## Proteins in cell-free HTLV-1 particles released by infected human C91PL T cells (1 to 188 of 2077)

C91PL is a human T-cell line chronically infected with human T-lymphotropic virus type 1 (HTLV-1), a retrovirus whose particles bud from the plasma membrane and carry host proteins with them. Culture supernatant was cleared of cells and debris, filtered, and the cell-free virions were pelleted by ultracentrifugation through a sucrose cushion. Such preparations inevitably also contain extracellular vesicles, which are similar in size and density to retroviral particles.

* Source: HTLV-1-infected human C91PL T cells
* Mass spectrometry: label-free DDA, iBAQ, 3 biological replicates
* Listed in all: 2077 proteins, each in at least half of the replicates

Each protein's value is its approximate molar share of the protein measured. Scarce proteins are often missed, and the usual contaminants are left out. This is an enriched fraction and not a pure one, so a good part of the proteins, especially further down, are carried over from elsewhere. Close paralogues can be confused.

| gene | protein name | organism | share (ppm) | annotated in |
| --- | --- | --- | --- | --- |
| CD9 | CD9 antigen | Homo sapiens | 52000 | cell membrane and membrane |
| ACTG1 | Actin, cytoplasmic 2 | Homo sapiens | 47000 | cytoplasm and cytoskeleton |
| gag-pro-pol | Gag-Pro-Pol polyprotein | Human T-cell leukemia virus 1 | 34000 | virion |
| GAPDH | Glyceraldehyde-3-phosphate dehydrogenase | Homo sapiens | 25000 | cytoplasm and cytosol |
| RAP1B/RAP1BL | Ras-related protein Rap-1b | Homo sapiens | 21000 | cell membrane and cytoplasm |
| ANXA6 | Annexin A6 | Homo sapiens | 19000 | cytoplasm and melanosome |
| RPS27A | Ubiquitin-ribosomal protein eS31 fusion protein | Homo sapiens | 18000 | cytoplasm and nucleus |
| H2BC4/H2BC14/H2BC5 | Histone H2B type 1-C/E/F/G/I | Homo sapiens | 17000 | nucleus and chromosome |
| H2AC14/H2AC12/H2AC11/… | Histone H2A type 1-J | Homo sapiens | 15000 | nucleus and chromosome |
| H4C1 | Histone H4 | Homo sapiens | 15000 | nucleus and chromosome |
| TUBA1B | Tubulin alpha-1B chain | Homo sapiens | 15000 | cytoplasm and cytoskeleton |
| CD82 | CD82 antigen | Homo sapiens | 12000 | cell membrane and cytoplasmic vesicle |
| HSPA8 | Heat shock cognate 71 kDa protein | Homo sapiens | 12000 | cytoplasm and melanosome |
| TNFSF4 | Tumor necrosis factor ligand superfamily member 4 | Homo sapiens | 10000 | membrane |
| BASP1 | Brain acid soluble protein 1 | Homo sapiens | 10000 | cell membrane and cell projection |
| THY1 | Thy-1 membrane glycoprotein | Homo sapiens | 9700 | cell membrane |
| MFGE8 | Lactadherin | Homo sapiens | 9500 | membrane and secreted |
| STAM | Signal transducing adapter molecule 1 | Homo sapiens | 9000 | cytoplasm and early endosome membrane |
| PKM | Pyruvate kinase PKM | Homo sapiens | 9000 | cytoplasm and nucleus |
| SDCBP | Syntenin-1 | Homo sapiens | 8900 | cell junction and focal adhesion |
| ENO1 | Alpha-enolase | Homo sapiens | 8700 | cytoplasm and cell membrane |
| CFL1 | Cofilin-1 | Homo sapiens | 8700 | nucleus and cytoplasm |
| TUBB4B | Tubulin beta-4B chain | Homo sapiens | 8600 | cytoplasm and cytoskeleton |
| HSP90AB1 | Heat shock protein HSP 90-beta | Homo sapiens | 8500 | cytoplasm and melanosome |
| H3-3A | Histone H3.3 | Homo sapiens | 8400 | nucleus and chromosome |
| H3C15 | Histone H3.2 | Homo sapiens | 8000 | nucleus and chromosome |
| GNAI2 | Guanine nucleotide-binding protein G(i) subunit alpha-2 | Homo sapiens | 7800 | cytoplasm and cytoskeleton |
| ANXA5 | Annexin A5 | Homo sapiens | 7500 |  |
| MSN | Moesin | Homo sapiens | 7300 | cell membrane and cytoplasm |
| GNB1 | Guanine nucleotide-binding protein G(I)/G(S)/G(T) subunit beta-1 | Homo sapiens | 7200 |  |
| EEF1A1/EEF1A1P5 | Elongation factor 1-alpha 1 | Homo sapiens | 7000 | cytoplasm and nucleus |
| HLA-A | HLA class I histocompatibility antigen, A alpha chain | Homo sapiens | 6800 | cell membrane and endoplasmic reticulum |
| PFN1 | Profilin-1 | Homo sapiens | 6200 | cytoplasm and cytoskeleton |
| ANXA11 | Annexin A11 | Homo sapiens | 5700 | cytoplasm and melanosome |
| ICAM1 | Intercellular adhesion molecule 1 | Homo sapiens | 5700 | membrane |
| ANXA2/ANXA2P2 | Annexin A2 | Homo sapiens | 5400 | secreted and extracellular space |
| CD70 | CD70 antigen | Homo sapiens | 5200 | cell membrane |
| YWHAZ | 14-3-3 protein zeta/delta | Homo sapiens | 5200 | cytoplasm and melanosome |
| CD5 | T-cell surface glycoprotein CD5 | Homo sapiens | 4900 | cell membrane |
| PPIA | Peptidyl-prolyl cis-trans isomerase A | Homo sapiens | 4700 | cytoplasm and secreted |
| SLC1A5 | Neutral amino acid transporter B(0) | Homo sapiens | 4700 | cell membrane and melanosome |
| CD44 | CD44 antigen | Homo sapiens | 4700 | cell membrane and cell projection |
| ARF1/ARF3 | ADP-ribosylation factor 1 | Homo sapiens | 4500 | Golgi and synapse |
| RAC2 | Ras-related C3 botulinum toxin substrate 2 | Homo sapiens | 4300 | cytoplasm |
| FSCN1 | Fascin | Homo sapiens | 4200 | cytoplasm and cytosol |
| LDHA | L-lactate dehydrogenase A chain | Homo sapiens | 4200 | cytoplasm |
| CDC42 | Cell division control protein 42 homolog | Homo sapiens | 3900 | cell membrane and cytoplasm |
| TUBB | Tubulin beta chain | Homo sapiens | 3800 | cytoplasm and cytoskeleton |
| LDHB | L-lactate dehydrogenase B chain | Homo sapiens | 3800 | cytoplasm and mitochondrion |
| BSG | Basigin | Homo sapiens | 3700 | melanosome and cell membrane |
| RAB1A | Ras-related protein Rab-1A | Homo sapiens | 3600 | Golgi and endoplasmic reticulum |
| TSPAN14 | Tetraspanin-14 | Homo sapiens | 3600 | cell membrane |
| RAB7A | Ras-related protein Rab-7a | Homo sapiens | 3600 | cytoplasmic vesicle and phagosome membrane |
| RHOG | Rho-related GTP-binding protein RhoG | Homo sapiens | 3600 | cell membrane |
| GNG5 | Guanine nucleotide-binding protein G(I)/G(S)/G(O) subunit gamma-5 | Homo sapiens | 3500 | cell membrane |
| YWHAE | 14-3-3 protein epsilon | Homo sapiens | 3400 | nucleus and cytoplasm |
| TFRC | Transferrin receptor protein 1 | Homo sapiens | 3400 | cell membrane and melanosome |
| HSPA1B/HSPA1A | Heat shock 70 kDa protein 1B | Homo sapiens | 3400 | cytoplasm and cytoskeleton |
| CD81 | CD81 antigen | Homo sapiens | 3300 | cell membrane and basolateral cell membrane |
| CLIC1 | Chloride intracellular channel protein 1 | Homo sapiens | 3200 | nucleus and cytoplasm |
| TUBA4A | Tubulin alpha-4A chain | Homo sapiens | 3200 | cytoplasm and cytoskeleton |
| RAB11B | Ras-related protein Rab-11B | Homo sapiens | 3200 | recycling endosome membrane and cytoplasmic vesicle |
| GNB2 | Guanine nucleotide-binding protein G(I)/G(S)/G(T) subunit beta-2 | Homo sapiens | 3100 | cytoplasm and perinuclear region |
| IGSF8 | Immunoglobulin superfamily member 8 | Homo sapiens | 3000 | cell membrane |
| HLA-DRA | HLA class II histocompatibility antigen, DR alpha chain | Homo sapiens | 3000 | cell membrane and endoplasmic reticulum |
| RAN | GTP-binding nuclear protein Ran | Homo sapiens | 3000 | nucleus and cytoplasm |
| TPI1 | Triosephosphate isomerase | Homo sapiens | 3000 | cytoplasm |
| CLTC | Clathrin heavy chain 1 | Homo sapiens | 3000 | cytoplasmic vesicle membrane and membrane |
| FBLN1 | Fibulin-1 | Homo sapiens | 2900 | secreted and extracellular space |
| BCCIP | BRCA2 and CDKN1A-interacting protein | Homo sapiens | 2800 | nucleus and cytoplasm |
| CISD2 | CDGSH iron-sulfur domain-containing protein 2 | Homo sapiens | 2700 | endoplasmic reticulum and mitochondrion |
| RHOA | Transforming protein RhoA | Homo sapiens | 2700 | cell membrane and cytoplasm |
| TAGLN2 | Transgelin-2 | Homo sapiens | 2700 |  |
| MS4A1 | B-lymphocyte antigen CD20 | Homo sapiens | 2600 | cell membrane |
| SMARCC1 | SWI/SNF complex subunit SMARCC1 | Homo sapiens | 2600 | nucleus and cytoplasm |
| STOM | Stomatin | Homo sapiens | 2500 | cell membrane and cytoplasm |
| MAP2K1 | Dual specificity mitogen-activated protein kinase kinase 1 | Homo sapiens | 2500 | cytoplasm and cytoskeleton |
| CLEC3B | Tetranectin | Homo sapiens | 2400 | secreted |
| MVP | Major vault protein | Homo sapiens | 2400 | cytoplasm and nucleus |
| SLC3A2 | Amino acid transporter heavy chain SLC3A2 | Homo sapiens | 2300 | apical cell membrane and cell membrane |
| PGK1 | Phosphoglycerate kinase 1 | Homo sapiens | 2300 | cytoplasm and cytosol |
| PRDX1 | Peroxiredoxin-1 | Homo sapiens | 2200 | cytoplasm and melanosome |
| ALDOA | Fructose-bisphosphate aldolase A | Homo sapiens | 2200 | cytoplasm and myofibril |
| MYH9 | Myosin-9 | Homo sapiens | 2200 | cytoplasm and cytoskeleton |
| ATP1A1 | Sodium/potassium-transporting ATPase subunit alpha-1 | Homo sapiens | 2100 | cell membrane and basolateral cell membrane |
| ANXA4 | Annexin A4 | Homo sapiens | 2100 | zymogen granule membrane |
| A1BG | Alpha-1B-glycoprotein | Homo sapiens | 2100 | secreted |
| RAB6A | Ras-related protein Rab-6A | Homo sapiens | 2100 | Golgi and cytoplasmic vesicle |
| EIF4A1 | Eukaryotic initiation factor 4A-I | Homo sapiens | 2000 | cytoplasm and perinuclear region |
| RAB8A | Ras-related protein Rab-8A | Homo sapiens | 2000 | cell membrane and Golgi |
| PDCD6 | Programmed cell death protein 6 | Homo sapiens | 2000 | endoplasmic reticulum and cytoplasmic vesicle |
| RAB5C | Ras-related protein Rab-5C | Homo sapiens | 2000 | cell membrane and early endosome membrane |
| ARF6 | ADP-ribosylation factor 6 | Homo sapiens | 1900 | cytoplasm and cytosol |
| HLA-B | HLA class I histocompatibility antigen, B alpha chain | Homo sapiens | 1800 | cell membrane and endoplasmic reticulum |
| ERAP1 | Endoplasmic reticulum aminopeptidase 1 | Homo sapiens | 1800 | endoplasmic reticulum |
| CKB | Creatine kinase B-type | Homo sapiens | 1800 | cytoplasm and cytosol |
| DCTN3 | Dynactin subunit 3 | Homo sapiens | 1800 | cytoplasm and cytoskeleton |
| RFTN1 | Raftlin | Homo sapiens | 1800 | cell membrane and cytoplasm |
| PDCD6IP | Programmed cell death 6-interacting protein | Homo sapiens | 1700 | cytoplasm and cytosol |
| RPL18 | Large ribosomal subunit protein eL18 | Homo sapiens | 1700 | cytoplasm and cytosol |
| SRGN | Serglycin | Homo sapiens | 1700 | cytoplasmic granule and cytolytic granule |
| MARCKSL1 | MARCKS-related protein | Homo sapiens | 1700 | cytoplasm and cytoskeleton |
| RPSA/RPSA2 | Small ribosomal subunit protein uS2 | Homo sapiens | 1700 | cell membrane and cytoplasm |
| LUM | Lumican | Homo sapiens | 1700 | secreted and extracellular space |
| PPP2R1A | Serine/threonine-protein phosphatase 2A 65 kDa regulatory subunit A alpha isoform | Homo sapiens | 1700 | cytoplasm and nucleus |
| TSPAN18 | Tetraspanin-18 | Homo sapiens | 1700 | membrane |
| BST2 | Bone marrow stromal antigen 2 | Homo sapiens | 1700 | Golgi and cell membrane |
| PGAM1 | Phosphoglycerate mutase 1 | Homo sapiens | 1600 |  |
| RPS25 | Small ribosomal subunit protein eS25 | Homo sapiens | 1600 | cytoplasm |
| ANXA7 | Annexin A7 | Homo sapiens | 1600 |  |
| ATP5PF | ATP synthase peripheral stalk subunit F6, mitochondrial | Homo sapiens | 1600 | mitochondrion |
| DGKD | Diacylglycerol kinase delta | Homo sapiens | 1500 | membrane and clathrin-coated pit |
| RAB8B | Ras-related protein Rab-8B | Homo sapiens | 1500 | cell membrane and cytoplasmic vesicle |
| EEF2 | Elongation factor 2 | Homo sapiens | 1500 | cytoplasm and nucleus |
| CD58 | Lymphocyte function-associated antigen 3 | Homo sapiens | 1500 | cell membrane |
| EZR | Ezrin | Homo sapiens | 1500 | apical cell membrane and cell projection |
| CHMP4B | Charged multivesicular body protein 4b | Homo sapiens | 1500 | cytoplasm and cytosol |
| TLN1 | Talin-1 | Homo sapiens | 1400 | cell projection and ruffle membrane |
| S100A6 | Protein S100-A6 | Homo sapiens | 1400 | nucleus and cytoplasm |
| MARCKS | Myristoylated alanine-rich C-kinase substrate | Homo sapiens | 1400 | cell membrane and cytoplasm |
| RAP2B | Ras-related protein Rap-2b | Homo sapiens | 1400 | recycling endosome membrane |
| EHD4 | EH domain-containing protein 4 | Homo sapiens | 1400 | early endosome membrane and recycling endosome membrane |
| RPS8 | Small ribosomal subunit protein eS8 | Homo sapiens | 1400 | cytoplasm and membrane |
| IST1 | IST1 homolog | Homo sapiens | 1400 | cytoplasmic vesicle and cytoplasm |
| IGLL5 | Immunoglobulin lambda-like polypeptide 5 | Homo sapiens | 1400 | secreted |
| ITGB3 | Integrin beta-3 | Homo sapiens | 1400 | cell membrane and cell projection |
| RPS9 | Small ribosomal subunit protein uS4 | Homo sapiens | 1300 | cytoplasm and nucleus |
| RPL14 | Large ribosomal subunit protein eL14 | Homo sapiens | 1300 | cytoplasm |
| ETFB | Electron transfer flavoprotein subunit beta | Homo sapiens | 1300 | mitochondrion |
| S100A11 | Protein S100-A11 | Homo sapiens | 1300 | cytoplasm and nucleus |
| RPS16 | Small ribosomal subunit protein uS9 | Homo sapiens | 1300 | cytoplasm and nucleus |
| AHCY | Adenosylhomocysteinase | Homo sapiens | 1300 | cytoplasm and melanosome |
| GPI | Glucose-6-phosphate isomerase | Homo sapiens | 1300 | cytoplasm and secreted |
| HSP90AA1 | Heat shock protein HSP 90-alpha | Homo sapiens | 1200 | nucleus and cytoplasm |
| NME2 | Nucleoside diphosphate kinase B | Homo sapiens | 1200 | cytoplasm and cell projection |
| STIP1 | Stress-induced-phosphoprotein 1 | Homo sapiens | 1200 | cytoplasm and nucleus |
| COL6A1 | Collagen alpha-1(VI) chain | Homo sapiens | 1200 | secreted and extracellular space |
| RPS26/RPS26P11 | Small ribosomal subunit protein eS26 | Homo sapiens | 1200 | cytoplasm and cytosol |
| EHD1 | EH domain-containing protein 1 | Homo sapiens | 1100 | recycling endosome membrane and early endosome membrane |
| RAB21 | Ras-related protein Rab-21 | Homo sapiens | 1100 | endoplasmic reticulum and Golgi |
| RPLP0 | Large ribosomal subunit protein uL10 | Homo sapiens | 1100 | nucleus and cytoplasm |
| GDI2 | Rab GDP dissociation inhibitor beta | Homo sapiens | 1100 | cytoplasm and membrane |
| RALA | Ras-related protein Ral-A | Homo sapiens | 1100 | cell membrane and cleavage furrow |
| SLC2A1 | Solute carrier family 2, facilitated glucose transporter member 1 | Homo sapiens | 1100 | cell membrane and melanosome |
| PPA1 | Inorganic pyrophosphatase | Homo sapiens | 1100 | cytoplasm |
| CORO1A | Coronin-1A | Homo sapiens | 1100 | cytoplasm and cytoskeleton |
| TMEM256 | Transmembrane protein 256 | Homo sapiens | 1100 | membrane |
| B2M | Beta-2-microglobulin | Homo sapiens | 1100 | secreted and cell surface |
| ATP1B3 | Sodium/potassium-transporting ATPase subunit beta-3 | Homo sapiens | 1100 | apical cell membrane and basolateral cell membrane |
| FLNA | Filamin-A | Homo sapiens | 1100 | cytoplasm and cell cortex |
| LCP1 | Plastin-2 | Homo sapiens | 1000 | cytoplasm and cytoskeleton |
| CD86 | T-lymphocyte activation antigen CD86 | Homo sapiens | 1000 | cell membrane |
| ST13/ST13P4/ST13P5 | Hsc70-interacting protein | Homo sapiens | 1000 | cytoplasm |
| NIBAN1 | Protein Niban 1 | Homo sapiens | 1000 | cytoplasm and membrane |
| ACTC1/ACTA1 | Actin, alpha cardiac muscle 1 | Homo sapiens | 1000 | cytoplasm and cytoskeleton |
| CD4 | T-cell surface glycoprotein CD4 | Homo sapiens | 990 | cell membrane |
| RAC1 | Ras-related C3 botulinum toxin substrate 1 | Homo sapiens | 990 | cell membrane and melanosome |
| LRSAM1 | E3 ubiquitin-protein ligase LRSAM1 | Homo sapiens | 980 | cytoplasm |
| TCP1 | T-complex protein 1 subunit alpha | Homo sapiens | 980 | cytoplasm and cytosol |
| PEF1 | Peflin | Homo sapiens | 960 | cytoplasm and endoplasmic reticulum |
| MDH1 | Malate dehydrogenase, cytoplasmic | Homo sapiens | 950 | cytoplasm and cytosol |
| RAB5B | Ras-related protein Rab-5B | Homo sapiens | 950 | cell membrane and early endosome membrane |
| SLC29A1 | Equilibrative nucleoside transporter 1 | Homo sapiens | 950 | basolateral cell membrane and apical cell membrane |
| PRDX2 | Peroxiredoxin-2 | Homo sapiens | 950 | cytoplasm |
| RPS4X | Small ribosomal subunit protein eS4, X isoform | Homo sapiens | 940 | cytoplasm and nucleus |
| SLC16A3 | Monocarboxylate transporter 4 | Homo sapiens | 930 | cell membrane and basolateral cell membrane |
| RPL35A | Large ribosomal subunit protein eL33 | Homo sapiens | 930 | cytoplasm |
| ICAM3 | Intercellular adhesion molecule 3 | Homo sapiens | 920 | membrane |
| CCT4 | T-complex protein 1 subunit delta | Homo sapiens | 910 | cytoplasm and melanosome |
| LGALS1 | Galectin-1 | Homo sapiens | 880 | secreted and extracellular space |
| ADGRE5 | Adhesion G protein-coupled receptor E5 | Homo sapiens | 880 | cell membrane and secreted |
| SLC2A3 | Solute carrier family 2, facilitated glucose transporter member 3 | Homo sapiens | 870 | cell membrane and perikaryon |
| SNAP25 | Synaptosomal-associated protein 25 | Homo sapiens | 870 | cytoplasm and perinuclear region |
| SLC5A6 | Sodium-dependent multivitamin transporter | Homo sapiens | 860 | cell membrane and apical cell membrane |
| SYNGR2 | Synaptogyrin-2 | Homo sapiens | 860 | cytoplasmic vesicle membrane and cytoplasmic vesicle |
| TNFRSF18 | Tumor necrosis factor receptor superfamily member 18 | Homo sapiens | 860 | cell membrane and secreted |
| TARS1 | Threonine--tRNA ligase 1, cytoplasmic | Homo sapiens | 850 | cytoplasm |
| CMTM6 | CKLF-like MARVEL transmembrane domain-containing protein 6 | Homo sapiens | 850 | cell membrane and early endosome membrane |
| PTMA | Prothymosin alpha | Homo sapiens | 850 | nucleus |
| CLTA | Clathrin light chain A | Homo sapiens | 840 | cytoplasmic vesicle membrane and membrane |
| ABRACL | Costars family protein ABRACL | Homo sapiens | 840 |  |
| RPS6 | Small ribosomal subunit protein eS6 | Homo sapiens | 840 | cytoplasm and nucleus |
| GSTP1 | Glutathione S-transferase P | Homo sapiens | 830 | cytoplasm and mitochondrion |
| KIT | Mast/stem cell growth factor receptor Kit | Homo sapiens | 820 | cell membrane and cytoplasm |
| RPS23 | Small ribosomal subunit protein uS12 | Homo sapiens | 810 | cytoplasm and cytosol |
| GNAI3 | Guanine nucleotide-binding protein G(i) subunit alpha-3 | Homo sapiens | 810 | cytoplasm and cell membrane |
| RAB10 | Ras-related protein Rab-10 | Homo sapiens | 800 | cytoplasmic vesicle membrane and Golgi |
| RPL13 | Large ribosomal subunit protein eL13 | Homo sapiens | 790 | cytoplasm |

Alongside the viral Gag-Pro-Pol polyprotein, the most abundant proteins include tetraspanins (CD9, CD82), syntenin-1 and lactadherin, which are typical of extracellular vesicles and of budding membranes, and T-cell surface molecules such as OX40 ligand (TNFSF4), CD70, CD5, THY1 and HLA class I. Cytoskeletal and glycolytic proteins are also prominent. The high histone levels suggest some chromatin or debris from dying cells co-pelleted with the particles.